MCM4 (DNA helicase) in Sus scrofa

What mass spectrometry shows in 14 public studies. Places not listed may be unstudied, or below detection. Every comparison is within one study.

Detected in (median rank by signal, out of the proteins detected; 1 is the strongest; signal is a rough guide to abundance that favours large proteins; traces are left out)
  granulosa cells [no. 300 of 3700 (2 studies, 240 to 360)]
  IPEC-J2 cells [no. 310 of 2000 (1 study)]
  IPEC-J2 cells (Sus scrofa with Salmonella enterica) [no. 330 of 2100 (1 study)]
  anterior pituitary cells [no. 610 of 6400 (1 study)]
  peripheral blood mononuclear cells [no. 610 of 2800 (1 study)]
  pancreas [no. 900 of 6000 (1 study)]
  airway leukocytes [no. 940 of 2400 (1 study)]
  cecum [no. 1200 of 3500 (1 study)]
  pancreatic ductal organoids [no. 1900 of 8300 (1 study)]
  proximal colon [no. 1400 of 3500 (1 study)]
  liver [no. 1800 of 5600 (1 study)]
  ileum [no. 1500 of 3300 (1 study)]
  breast [no. 1400 of 2200 (1 study)]
  distal colon [no. 1800 of 3200 (1 study)]
  duodenum [no. 2400 of 3500 (1 study)]
  endometrium [no. 3000 of 5100 (1 study)]
  pituitary gland [no. 4000 of 6400 (1 study)]
  lung [no. 4100 of 6100 (1 study)]